**Caenorhabditis elegans ndx-9, NAD-capped RNA hydrolase ndx-9 [Q19427]**

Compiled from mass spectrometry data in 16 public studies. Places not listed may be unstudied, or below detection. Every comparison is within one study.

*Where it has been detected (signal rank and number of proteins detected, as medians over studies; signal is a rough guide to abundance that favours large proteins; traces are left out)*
• whole organism — rank 2400 of 4800 (4 studies, 2000 to 2900)
• L4 larva — rank 2700 of 6000 (1 study)
• whole body — rank 2600 of 5200 (6 studies, 1900 to 3000)
• young adult — rank 2900 of 5200 (2 studies, 2100 to 3700)
• whole animal — rank 3200 of 5500 (2 studies, 2800 to 3600)

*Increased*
• insoluble fraction of lysate from non-synchronized hsp-17 deletion Caenorhabditis elegans heated at 37 °C | added Sip1 vs no added chaperone | 2x (n=4)

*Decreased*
• soluble fraction of lysate from non-synchronized hsp-17 deletion Caenorhabditis elegans heated at 37 °C | added Sip1 vs no added chaperone | quantified only in lysate alone (n=4)
• whole adult C. elegans worms | day 15 vs day 1 of adulthood, wild type | 1.8x (n=4)

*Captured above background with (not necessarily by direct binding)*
• antiserum co-immunoprecipitations from lysate of mixed-stage Caenorhabditis elegans worms | Sip1 pull-down vs pre-immune serum control, at 37 °C | quantified only in Sip1 37 °C (n=3)
• antiserum co-immunoprecipitations from lysate of mixed-stage Caenorhabditis elegans worms | Hsp16.2 pull-down vs pre-immune serum control, at 37 °C | quantified only in Hsp16.2 37 °C (n=3)

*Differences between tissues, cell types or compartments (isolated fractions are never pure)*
• Caenorhabditis elegans | gonad vs intestine, tissue pooled from five worms | 5.3x lower (n=4)